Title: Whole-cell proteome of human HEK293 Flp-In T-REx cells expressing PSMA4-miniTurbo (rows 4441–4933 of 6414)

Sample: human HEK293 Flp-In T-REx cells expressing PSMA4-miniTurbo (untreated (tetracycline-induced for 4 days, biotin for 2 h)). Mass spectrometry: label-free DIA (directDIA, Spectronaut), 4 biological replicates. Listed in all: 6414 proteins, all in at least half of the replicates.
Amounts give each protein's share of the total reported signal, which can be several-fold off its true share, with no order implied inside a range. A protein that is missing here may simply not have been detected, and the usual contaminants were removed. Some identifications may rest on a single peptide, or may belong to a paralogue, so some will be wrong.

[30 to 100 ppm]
- 4-aminobutyrate aminotransferase, mitochondrial (ABAT)
- Multidrug resistance-associated protein 1 (ABCC1)
- Lysosomal acid phosphatase (ACP2)
- Actin-related protein 5 (ACTR5)
- Disintegrin and metalloproteinase domain-containing protein 10 (ADAM10)
- Disintegrin and metalloproteinase domain-containing protein 9 (ADAM9)
- Adhesion G protein-coupled receptor E5 (ADGRE5)
- 1-acyl-sn-glycerol-3-phosphate acyltransferase beta (AGPAT2)
- 1-acyl-sn-glycerol-3-phosphate acyltransferase gamma (AGPAT3)
- Adenosylhomocysteinase 3 (AHCYL2)
- Dol-P-Man:Man(5)GlcNAc(2)-PP-Dol alpha-1,3-mannosyltransferase (ALG3)
- Alpha-1,2-mannosyltransferase ALG9 (ALG9)
- S-adenosylmethionine decarboxylase proenzyme (AMD1)
- Ankyrin repeat and LEM domain-containing protein 2 (ANKLE2)
- Ankyrin repeat and MYND domain-containing protein 2 (ANKMY2)
- AP-1 complex subunit sigma-2 (AP1S2)
- AP-3 complex subunit mu-2 (AP3M2)
- Gamma-secretase subunit APH-1A (APH1A)
- Apolipoprotein L2 (APOL2)
- ADP-ribosylation factor-related protein 1 (ARFRP1)
- Rho GTPase-activating protein 10 (ARHGAP10)
- Rho GTPase-activating protein 5 (ARHGAP5)
- AT-rich interactive domain-containing protein 3B (ARID3B)
- ADP-ribosylation factor-like protein 8A (ARL8A)
- Armadillo repeat-containing protein 8 (ARMC8)
- Arylsulfatase B (ARSB)
- Probable bifunctional dTTP/UTP pyrophosphatase/methyltransferase protein (ASMTL)
- Alpha-tubulin N-acetyltransferase 1 (ATAT1)
- Arginyl-tRNA--protein transferase 1 (ATE1)
- Autophagy-related protein 16-1 (ATG16L1)
- Cysteine protease ATG4C (ATG4C)
- Atlastin-1 (ATL1)
- Serine-protein kinase ATM (ATM)
- Phospholipid-transporting ATPase IG (ATP11C)
- Calcium-transporting ATPase type 2C member 1 (ATP2C1)
- V-type proton ATPase 16 kDa proteolipid subunit c (ATP6V0C)
- Beta-1,3-galactosyltransferase 6 (B3GALT6)
- B-cell receptor-associated protein 29 (BCAP29)
- Serine/threonine-protein kinase B-raf (BRAF)
- Bromodomain-containing protein 7 (BRD7)
- BSD domain-containing protein 1 (BSDC1)
- UPF0696 protein C11orf68 (C11orf68)
- Uncharacterized protein C19orf47 (C19orf47)
- Soluble calcium-activated nucleotidase 1 (CANT1)
- Capping protein, Arp2/3 and myosin-I linker protein 2 (CARMIL2)
- Caspase-7 (CASP7)
- Caspase-9 (CASP9)
- Caveolae-associated protein 1 (CAVIN1)
- E3 ubiquitin-protein ligase CBL (CBL)
- E3 SUMO-protein ligase CBX4 (CBX4)
- Coiled-coil and C2 domain-containing protein 1B (CC2D1B)
- Coiled-coil domain-containing protein 85C (CCDC85C)
- G2/mitotic-specific cyclin-B2 (CCNB2)
- Cyclin-C (CCNC)
- Cyclin-Y (CCNY)
- Cell division cycle protein 20 homolog (CDC20)
- Cell division cycle 7-related protein kinase (CDC7)
- Cell division cycle-associated protein 3 (CDCA3)
- Borealin (CDCA8)
- Cyclin-dependent kinase 12 (CDK12)
- Mitochondrial tRNA methylthiotransferase CDK5RAP1 (CDK5RAP1)
- CDKN2A-interacting protein (CDKN2AIP)
- Centrosomal protein of 131 kDa (CEP131)
- Centrosomal protein of 44 kDa (CEP44)
- Choline/ethanolaminephosphotransferase 1 (CEPT1)
- Cilia- and flagella-associated protein 36 (CFAP36)
- Chromodomain-helicase-DNA-binding protein 8 (CHD8)
- Carbohydrate sulfotransferase 14 (CHST14)
- CDGSH iron-sulfur domain-containing protein 3, mitochondrial (CISD3)
- Citron Rho-interacting kinase (CIT)
- Calmegin (CLGN)
- CAP-Gly domain-containing linker protein 1 (CLIP1)
- Bis(monoacylglycero)phosphate synthase CLN5 (CLN5)
- CCR4-NOT transcription complex subunit 6 (CNOT6)
- Cytochrome c oxidase assembly factor 1 homolog (COA1)
- Cochlin (COCH)
- Conserved oligomeric Golgi complex subunit 2 (COG2)
- Collagen alpha-1(XIV) chain (COL14A1)
- Collagen alpha-2(IV) chain (COL4A2)
- 2-methoxy-6-polyprenyl-1,4-benzoquinol methylase, mitochondrial (COQ5)
- Ubiquinone biosynthesis monooxygenase COQ6, mitochondrial (COQ6)
- Ubiquinone biosynthesis protein COQ9, mitochondrial (COQ9)
- Cytochrome c oxidase assembly protein COX11, mitochondrial (COX11)
- Death domain-containing protein CRADD (CRADD)
- Protein cereblon (CRBN)
- Casein kinase I isoform delta (CSNK1D)
- Transcriptional repressor CTCF (CTCF)
- CTD small phosphatase-like protein 2 (CTDSPL2)
- CTTNBP2 N-terminal-like protein (CTTNBP2NL)
- Cullin-7 (CUL7)
- Homeobox protein cut-like 1 (CUX1)
- Cytochrome b5 reductase 4 (CYB5R4)
- DDB1- and CUL4-associated factor 6 (DCAF6)
- ATP-dependent DNA helicase DDX11 (DDX11)
- ATP-dependent RNA helicase DDX19B (DDX19B)
- ATP-dependent DNA helicase DDX31 (DDX31)
- Protein DENND6A (DENND6A)
- Desmin (DES)
- Deubiquitinase DESI2 (DESI2)
- Probable ATP-dependent RNA helicase DHX34 (DHX34)
- Putative ATP-dependent RNA helicase DHX57 (DHX57)
- Protein diaphanous homolog 2 (DIAPH2)
- Divergent protein kinase domain 1B (DIPK1B)
- Dynein axonemal assembly factor 10 (DNAAF10)
- DnaJ homolog subfamily B member 12 (DNAJB12)
- DnaJ homolog subfamily C member 1 (DNAJC1)
- Deoxynucleotidyltransferase terminal-interacting protein 2 (DNTTIP2)
- Dysbindin (DTNBP1)
- Dual specificity protein phosphatase 9 (DUSP9)
- Segment polarity protein dishevelled homolog DVL-2 (DVL2)
- Cytoplasmic dynein 2 heavy chain 1 (DYNC2H1)
- Cytoplasmic dynein 2 light intermediate chain 1 (DYNC2LI1)
- ELL-associated factor 1 (EAF1)
- Ectodysplasin-A receptor-associated adapter protein (EDARADD)
- Eukaryotic translation initiation factor 4E-binding protein 2 (EIF4EBP2)
- EARP and GARP complex-interacting protein 1 (EIPR1)
- Elongator complex protein 4 (ELP4)
- ER membrane protein complex subunit 9 (EMC9)
- Endonuclease domain-containing 1 protein (ENDOD1)
- Glutamyl aminopeptidase (ENPEP)
- Bifunctional epoxide hydrolase 2 (EPHX2)
- Epoxide hydrolase 4 (EPHX4)
- Epsin-2 (EPN2)
- Epidermal growth factor receptor kinase substrate 8 (EPS8)
- Erbin (ERBIN)
- Endoplasmic reticulum lectin 1 (ERLEC1)
- Persulfide dioxygenase ETHE1, mitochondrial (ETHE1)
- Exocyst complex component 6 (EXOC6)
- Soluble lamin-associated protein of 75 kDa (FAM169A)
- Glycosaminoglycan xylosylkinase (FAM20B)
- Protein FAM76A (FAM76A)
- F-box/LRR-repeat protein 15 (FBXL15)
- F-box only protein 3 (FBXO3)
- Ferredoxin-2, mitochondrial (FDX2)
- Four and a half LIM domains protein 2 (FHL2)
- Four and a half LIM domains protein 3 (FHL3)
- Peptidyl-prolyl cis-trans isomerase FKBP14 (FKBP14)
- Ribitol 5-phosphate transferase FKRP (FKRP)
- Formin-binding protein 1-like (FNBP1L)
- Focadhesin (FOCAD)
- Follistatin-related protein 1 (FSTL1)
- tRNA (cytidine(32)/guanosine(34)-2'-O)-methyltransferase (FTSJ1)
- Tyrosine-protein kinase Fyn (FYN)
- GA-binding protein subunit beta-1 (GABPB1)
- GDP-D-glucose phosphorylase 1 (GDPGP1)
- FAD-linked sulfhydryl oxidase ALR (GFER)
- ADP-ribosylation factor-binding protein GGA3 (GGA3)
- GH3 domain-containing protein (GHDC)
- mRNA export factor GLE1 (GLE1)
- Guanine nucleotide-binding protein G(q) subunit alpha (GNAQ)
- Guanine nucleotide-binding protein G(I)/G(S)/G(O) subunit gamma-4 (GNG4)
- Golgin subfamily B member 1 (GOLGB1)
- Golgi SNAP receptor complex member 2 (GOSR2)
- G patch domain-containing protein 4 (GPATCH4)
- Glycerophosphocholine phosphodiesterase GPCPD1 (GPCPD1)
- GPN-loop GTPase 2 (GPN2)
- Integral membrane protein GPR180 (GPR180)
- General transcription factor IIE subunit 1 (GTF2E1)
- General transcription factor IIH subunit 1 (GTF2H1)
- GTP-binding protein 2 (GTPBP2)
- G2 and S phase-expressed protein 1 (GTSE1)
- Histone H3.1 (H3C1)
- HAUS augmin-like complex subunit 3 (HAUS3)
- Guanosine-3',5'-bis(diphosphate) 3'-pyrophosphohydrolase MESH1 (HDDC3)
- DNA helicase B (HELB)
- Probable helicase with zinc finger domain (HELZ)
- Huntingtin-interacting protein 1 (HIP1)
- Huntingtin-interacting protein 1-related protein (HIP1R)
- High mobility group nucleosome-binding domain-containing protein 5 (HMGN5)
- Hyaluronan mediated motility receptor (HMMR)
- Heterogeneous nuclear ribonucleoproteins C1/C2 (HNRNPC)
- Homeobox protein Hox-B6 (HOXB6)
- 3-keto-steroid reductase/17-beta-hydroxysteroid dehydrogenase 7 (HSD17B7)
- (3R)-3-hydroxyacyl-CoA dehydrogenase (HSD17B8)
- Heat shock factor protein 1 (HSF1)
- Heat shock 70 kDa protein 12A (HSPA12A)
- Huntingtin (HTT)
- Inhibitor of Bruton tyrosine kinase (IBTK)
- Interferon-induced protein with tetratricopeptide repeats 5 (IFIT5)
- Insulin-like growth factor 1 receptor (IGF1R)
- Protein IMPACT (IMPACT)
- Inner centromere protein (INCENP)
- Inhibitor of growth protein 4 (ING4)
- Inositol polyphosphate 1-phosphatase (INPP1)
- Phosphatidylinositol 3,4,5-trisphosphate 5-phosphatase 2 (INPPL1)
- Integrator complex subunit 1 (INTS1)
- Integrator complex subunit 10 (INTS10)
- Integrator complex subunit 9 (INTS9)
- Interferon regulatory factor 3 (IRF3)
- T-cell immunomodulatory protein (ITFG1)
- Integrin alpha-4 (ITGA4)
- Integral membrane protein 2B (ITM2B)
- Katanin p60 ATPase-containing subunit A-like 1 (KATNAL1)
- E3 ubiquitin-protein ligase KCMF1 (KCMF1)
- BTB/POZ domain-containing protein KCTD3 (KCTD3)
- BTB/POZ domain-containing protein KCTD9 (KCTD9)
- Lysine-specific demethylase 2B (KDM2B)
- Lysine-specific demethylase 4A (KDM4A)
- Putative monooxygenase p33MONOX (KIAA1191)
- Kinesin-like protein KIF1A (KIF1A)
- Kinesin-like protein KIF21A (KIF21A)
- Kelch-like protein 26 (KLHL26)
- Small kinetochore-associated protein (KNSTRN)
- LINE-1 retrotransposable element ORF1 protein (L1RE1)
- La-related protein 6 (LARP6)
- Low density lipoprotein receptor adapter protein 1 (LDLRAP1)
- Leukocyte receptor cluster member 8 (LENG8)
- LIM and cysteine-rich domains protein 1 (LMCD1)
- Leucyl-cystinyl aminopeptidase (LNPEP)
- Volume-regulated anion channel subunit LRRC8A (LRRC8A)
- Macoilin (MACO1)
- Alpha-mannosidase 2C1 (MAN2C1)
- Mitogen-activated protein kinase kinase kinase kinase 5 (MAP4K5)
- Mitogen-activated protein kinase 13 (MAPK13)
- MAP kinase-activated protein kinase 2 (MAPKAPK2)
- Serine/threonine-protein kinase MARK1 (MARK1)
- MAP/microtubule affinity-regulating kinase 3 (MARK3)
- Methionine--tRNA ligase, mitochondrial (MARS2)
- Serine/threonine-protein kinase greatwall (MASTL)
- MAU2 chromatid cohesion factor homolog (MAU2)
- Nucleotidyltransferase MB21D2 (MB21D2)
- Mediator of RNA polymerase II transcription subunit 1 (MED1)
- Alpha-1,3-mannosyl-glycoprotein 2-beta-N-acetylglucosaminyltransferase (MGAT1)
- Melanoma inhibitory activity protein 2 (MIA2)
- Calcium uptake protein 1, mitochondrial (MICU1)
- GATOR2 complex protein MIOS (MIOS)
- Protein MMS22-like (MMS22L)
- U3 small nucleolar ribonucleoprotein protein MPP10 (MPHOSPH10)
- MAGUK p55 subfamily member 7 (MPP7)
- Male-specific lethal 1 homolog (MSL1)
- Mitochondrial peptide methionine sulfoxide reductase (MSRA)
- Methylenetetrahydrofolate reductase (NADPH) (MTHFR)
- Diphosphomevalonate decarboxylase (MVD)
- Mevalonate kinase (MVK)
- Myc proto-oncogene protein (MYC)
- Myosin-10 (MYH10)
- Alpha-N-acetylglucosaminidase (NAGLU)
- NaN
- Nibrin (NBN)
- Natural cytotoxicity triggering receptor 3 ligand 1 (NCR3LG1)
- NADPH-dependent diflavin oxidoreductase 1 (NDOR1)
- NADH dehydrogenase [ubiquinone] 1 subunit C2 (NDUFC2)
- E3 ubiquitin-protein ligase NEDD4 (NEDD4)
- Ribosome quality control complex subunit NEMF (NEMF)
- NFATC2-interacting protein (NFATC2IP)
- Nuclear factor 1 B-type (NFIB)
- NF-X1-type zinc finger protein NFXL1 (NFXL1)
- Peptide-N(4)-(N-acetyl-beta-glucosaminyl)asparagine amidase (NGLY1)
- Nipped-B-like protein (NIPBL)
- Nischarin (NISCH)
- NF-kappa-B-activating protein (NKAP)
- NLR family member X1 (NLRX1)
- Nucleoside diphosphate kinase homolog 7 (NME7)
- Glycylpeptide N-tetradecanoyltransferase 2 (NMT2)
- Nitric oxide-associated protein 1 (NOA1)
- Nucleolar protein 10 (NOL10)
- Nucleolar protein 11 (NOL11)
- Nucleolar protein 9 (NOP9)
- Neurogenic locus notch homolog protein 2 (NOTCH2)
- RNA-binding protein Nova-1 (NOVA1/NOVA2)
- COUP transcription factor 2 (NR2F2)
- Non-structural maintenance of chromosomes element 3 homolog (NSMCE3)
- NEDD8 ultimate buster 1 (NUB1)
- Nucleotide triphosphate diphosphatase NUDT15 (NUDT15)
- ADP-ribose pyrophosphatase, mitochondrial (NUDT9)
- 2-oxoglutarate dehydrogenase-like, mitochondrial (OGDHL)
- Protein Mis18-beta (OIP5)
- Origin recognition complex subunit 6 (ORC6)
- Oxysterol-binding protein-related protein 1 (OSBPL1A)
- Oxysterol-binding protein-related protein 6 (OSBPL6)
- OTU domain-containing protein 4 (OTUD4)
- OTU domain-containing protein 5 (OTUD5)
- ATPase PAAT (PAAT)
- Serine/threonine-protein kinase PAK 1 (PAK1)
- PAN2-PAN3 deadenylation complex subunit PAN3 (PAN3)
- Poly(ADP-ribose) glycohydrolase (PARG)
- Protein mono-ADP-ribosyltransferase PARP16 (PARP16)
- Polycomb group RING finger protein 1 (PCGF1)
- Polycomb group RING finger protein 6 (PCGF6)
- Myomegalin (PDE4DIP)
- PDZ and LIM domain protein 2 (PDLIM2)
- 3-phosphoinositide-dependent protein kinase 1 (PDPK1)
- Peroxisomal ATPase PEX1 (PEX1)
- Peroxisomal membrane protein 11B (PEX11B)
- Peroxisomal biogenesis factor 3 (PEX3)
- Peroxisomal ATPase PEX6 (PEX6)
- PHD finger protein 3 (PHF3)
- PHD and RING finger domain-containing protein 1 (PHRF1)
- Progesterone-induced-blocking factor 1 (PIBF1)
- Phosphatidylinositol-binding clathrin assembly protein (PICALM)
- Piezo-type mechanosensitive ion channel component 1 (PIEZO1)
- GPI ethanolamine phosphate transferase 2, catalytic subunit (PIGG)
- Phosphatidylinositol 3-kinase catalytic subunit type 3 (PIK3C3)
- Cytosolic phospholipase A2 (PLA2G4A)
- 1-phosphatidylinositol 4,5-bisphosphate phosphodiesterase gamma-2 (PLCG2)
- Pleckstrin homology domain-containing family A member 5 (PLEKHA5)
- Pleckstrin homology domain-containing family G member 2 (PLEKHG2)
- Plexin-B2 (PLXNB2)
- Bifunctional polynucleotide phosphatase/kinase (PNKP)
- GDP-fucose protein O-fucosyltransferase 2 (POFUT2)
- Protein O-glucosyltransferase 1 (POGLUT1)
- DNA polymerase delta subunit 3 (POLD3)
- DNA polymerase subunit gamma-1 (POLG)
- DNA polymerase subunit gamma-2 (POLG2)
- DNA-directed RNA polymerase II subunit RPB4 (POLR2D)
- DNA-directed RNA polymerase III subunit RPC7 (POLR3G)
- DNA-directed RNA polymerase III subunit RPC8 (POLR3H)
- Nuclear envelope pore membrane protein POM 121C (POM121C)
- E3 ubiquitin-protein ligase PPP1R11 (PPP1R11)
- Neurabin-2 (PPP1R9B)
- Serine/threonine-protein phosphatase 2B catalytic subunit gamma isoform (PPP3CC)
- Serine/threonine-protein phosphatase 4 regulatory subunit 1 (PPP4R1)
- Prolyl endopeptidase-like (PREPL)
- 5'-AMP-activated protein kinase subunit beta-2 (PRKAB2)
- Protein arginine N-methyltransferase 7 (PRMT7)
- Pre-mRNA-splicing factor 18 (PRPF18)
- Prostamide/prostaglandin F synthase (PRXL2B)
- PSME3-interacting protein (PSME3IP1)
- Proteasome activator complex subunit 4 (PSME4)
- Pentatricopeptide repeat-containing protein 1, mitochondrial (PTCD1)
- Phosphatidylserine synthase 1 (PTDSS1)
- Pumilio homolog 3 (PUM3)
- PX domain-containing protein kinase-like protein (PXK)
- Paxillin (PXN)
- Uncharacterized protein FLJ45252 (Q6ZSR9)
- Ras-related protein Rab-3D (RAB3D)
- Rab GTPase-binding effector protein 2 (RABEP2)
- Rab GTPase-activating protein 1-like (RABGAP1L)
- RAD51-associated protein 1 (RAD51AP1)
- Helicase ARIP4 (RAD54L2)
- Ankycorbin (RAI14)
- Ras-associated and pleckstrin homology domains-containing protein 1 (RAPH1)
- Ribonucleoprotein PTB-binding 2 (RAVER2)
- E3 ubiquitin-protein ligase RBBP6 (RBBP6)
- Probable RNA-binding protein 19 (RBM19)
- Rabenosyn-5 (RBSN)
- Retinol dehydrogenase 13 (RDH13)
- RAB11-binding protein RELCH (RELCH)
- All-trans-retinol 13,14-reductase (RETSAT)
- Riboflavin kinase (RFK)
- MHC class II regulatory factor RFX1 (RFX1)
- Rapamycin-insensitive companion of mTOR (RICTOR)
- 2-iminobutanoate/2-iminopropanoate deaminase (RIDA)
- E3 ubiquitin-protein ligase RNF170 (RNF170)
- Rho-associated protein kinase 1 (ROCK1)
- Putative RNA polymerase II subunit B1 CTD phosphatase RPAP2 (RPAP2)
- Ribonuclease P protein subunit p40 (RPP40)
- Ribosomal protein S6 kinase alpha-1 (RPS6KA1)
- Ribosomal protein S6 kinase alpha-5 (RPS6KA5)
- Ras-related GTP-binding protein C (RRAGC)
- Ribosomal RNA-processing protein 8 (RRP8)
- Serine/Arginine-related protein 53 (RSRC1)
- NAD(P)H oxidoreductase RTN4IP1, mitochondrial (RTN4IP1)
- RING1 and YY1-binding protein (RYBP)
- Histone deacetylase complex subunit SAP30 (SAP30)
- DNA-binding protein SATB2 (SATB2)
- Myotubularin-related protein 5 (SBF1)
- Protein strawberry notch homolog 1 (SBNO1)
- Splicing regulator SDE2 (SDE2)
- Translocation protein SEC62 (SEC62)
- Selenoprotein H (SELENOH)
- Septin-10 (SEPTIN10)
- Serine incorporator 1 (SERINC1)
- Histone-lysine N-methyltransferase SETD1A (SETD1A)
- Histone-lysine N-methyltransferase SETD7 (SETD7)
- Splicing factor, suppressor of white-apricot homolog (SFSWAP)
- Serine/threonine-protein kinase Sgk3 (SGK3)
- Ski oncogene (SKI)
- Solute carrier family 12 member 9 (SLC12A9)
- Solute carrier family 25 member 33 (SLC25A33)
- Long-chain fatty acid transport protein 2 (SLC27A2)
- Long-chain fatty acid transport protein 3 (SLC27A3)
- Proton-coupled zinc antiporter SLC30A1 (SLC30A1)
- Solute carrier family 35 member E1 (SLC35E1)
- Solute carrier family 35 member F1 (SLC35F1)
- Choline transporter-like protein 1 (SLC44A1)
- Anion exchange protein 2 (SLC4A2)
- Sodium/myo-inositol cotransporter (SLC5A3)
- Y+L amino acid transporter 2 (SLC7A6)
- Pre-mRNA-splicing factor SLU7 (SLU7)
- Structural maintenance of chromosomes protein 5 (SMC5)
- Nonsense-mediated mRNA decay factor SMG5 (SMG5)
- Nonsense-mediated mRNA decay factor SMG7 (SMG7)
- Beta-synuclein (SNCB)
- Smad nuclear-interacting protein 1 (SNIP1)
- U11/U12 small nuclear ribonucleoprotein 35 kDa protein (SNRNP35)
- Sorting nexin-18 (SNX18)
- Sorting nexin-19 (SNX19)
- Spastin (SPAST)
- Msx2-interacting protein (SPEN)
- Spindlin-1 (SPIN1)
- Spectrin beta chain, non-erythrocytic 2 (SPTBN2)
- Sulfide:quinone oxidoreductase, mitochondrial (SQOR)
- Protein SREK1IP1 (SREK1IP1)
- Serum response factor-binding protein 1 (SRFBP1)
- Afadin- and alpha-actinin-binding protein (SSX2IP)
- StAR-related lipid transfer protein 7, mitochondrial (STARD7)
- Serine/threonine-protein kinase 38-like (STK38L)
- STE20-related kinase adapter protein alpha (STRADA)
- Syntaxin-binding protein 1 (STXBP1)
- Syntaxin-binding protein 4 (STXBP4)
- Polycomb protein SUZ12 (SUZ12)
- Pre-mRNA-splicing factor SYF2 (SYF2)
- Transcriptional adapter 2-beta (TADA2B)
- TAF6-like RNA polymerase II p300/CBP-associated factor-associated factor 65 kDa subunit 6L (TAF6L)
- Transcription initiation factor TFIID subunit 8 (TAF8)
- Serine/threonine-protein kinase TAO2 (TAOK2)
- Antigen peptide transporter 1 (TAP1)
- Transmembrane anterior posterior transformation protein 1 homolog (TAPT1)
- RISC-loading complex subunit TARBP2 (TARBP2)
- Protein TASOR (TASOR)
- TBC1 domain family member 1 (TBC1D1)
- TBC1 domain family member 23 (TBC1D23)
- Ribosome quality control complex subunit TCF25 (TCF25)
- T-complex protein 11-like protein 1 (TCP11L1)
- Testis development-related protein (TDRP)
- Tubulin epsilon and delta complex protein 1 (TEDC1)
- Transcription factor AP-4 (TFAP4)
- tRNA (32-2'-O)-methyltransferase regulator THADA (THADA)
- Tight junction protein 1 (TJP1)
- Transmembrane 9 superfamily member 1 (TM9SF1)
- Transmembrane emp24 domain-containing protein 3 (TMED3)
- Transmembrane protein 160 (TMEM160)
- Transmembrane protein 201 (TMEM201)
- Transmembrane protein 209 (TMEM209)
- Transmembrane protein 87A (TMEM87A)
- Trimethyllysine dioxygenase, mitochondrial (TMLHE)
- 182 kDa tankyrase-1-binding protein (TNKS1BP1)
- TOM1-like protein 2 (TOM1L2)
- Tonsoku-like protein (TONSL)
- DNA topoisomerase 2-alpha (TOP2A)
- Torsin-1B (TOR1B)
- TRAF3-interacting protein 1 (TRAF3IP1)
- Translocating chain-associated membrane protein 1 (TRAM1)
- Trafficking protein particle complex subunit 10 (TRAPPC10)
- Trafficking protein particle complex subunit 8 (TRAPPC8)
- Trafficking protein particle complex subunit 9 (TRAPPC9)
- Tripartite motif-containing protein 2 (TRIM2)
- E3 ubiquitin-protein ligase TRIM9 (TRIM9)
- E3 ubiquitin-protein ligase TRIP12 (TRIP12)
- Transformation/transcription domain-associated protein (TRRAP)
- TSC22 domain family protein 4 (TSC22D4)
- Tetratricopeptide repeat protein 27 (TTC27)
- Transcription termination factor 2 (TTF2)
- TELO2-interacting protein 2 (TTI2)
- Thioredoxin domain-containing protein 9 (TXNDC9)
- Ubiquitin-associated domain-containing protein 1 (UBAC1)
- Ubiquitin-conjugating enzyme E2 H (UBE2H)
- Ubiquitin-conjugating enzyme E2 J1 (UBE2J1)
- Ubiquitin-conjugating enzyme E2 J2 (UBE2J2)
- Ubiquitin-conjugating enzyme E2 Q1 (UBE2Q1)
- E3 ubiquitin-protein ligase UBR2 (UBR2)
- 2-hydroxyacylsphingosine 1-beta-galactosyltransferase (UGT8)
- Uracil phosphoribosyltransferase homolog (UPRT)
- Ubiquitin carboxyl-terminal hydrolase 47 (USP47)
- Ubiquitin carboxyl-terminal hydrolase 9Y (USP9Y)
- Something about silencing protein 10 (UTP3)
- Utrophin (UTRN)
- Protein virilizer homolog (VIRMA)
- Intermembrane lipid transfer protein VPS13C (VPS13C)
- Vacuolar protein sorting-associated protein 37A (VPS37A)
- Syndetin (VPS50)
- Actin-binding protein WASF1 (WASF1)
- WASH complex subunit 3 (WASHC3)
- WASH complex subunit 5 (WASHC5)
- WD repeat and coiled-coil-containing protein (WDCP)
- WD repeat domain phosphoinositide-interacting protein 4 (WDR45)
- WD repeat domain phosphoinositide-interacting protein 3 (WDR45B)
- Wolframin (WFS1)
- Bifunctional 3'-5' exonuclease/ATP-dependent helicase WRN (WRN)
- NEDD4-like E3 ubiquitin-protein ligase WWP2 (WWP2)
- DNA repair protein complementing XP-A cells (XPA)
- Exportin-4 (XPO4)
- 5'-3' exoribonuclease 1 (XRN1)
- YY1-associated factor 2 (YAF2)
- Zinc finger and BTB domain-containing protein 10 (ZBTB10)
- Zinc finger CCCH domain-containing protein 7A (ZC3H7A)
- Zinc finger CCCH domain-containing protein 7B (ZC3H7B)
- Zinc finger CCHC domain-containing protein 9 (ZCCHC9)
- Protein zer-1 homolog (ZER1)
- Zinc finger C3H1 domain-containing protein (ZFC3H1)
- Zinc finger matrin-type protein 2 (ZMAT2)
- MYND-type zinc finger-containing chromatin reader ZMYND8 (ZMYND8)
- Zinc finger protein 143 (ZNF143)
- Zinc finger protein 24 (ZNF24)
- Zinc finger protein 318 (ZNF318)
- Zinc finger protein 574 (ZNF574)
- Zinc finger protein 579 (ZNF579)
- Zinc finger protein 687 (ZNF687)
- Zinc finger protein 711 (ZNF711)
- Zinc finger protein 768 (ZNF768)
- Zinc finger protein 787 (ZNF787)
- Outer kinetochore KNL1 complex subunit ZWINT (ZWINT)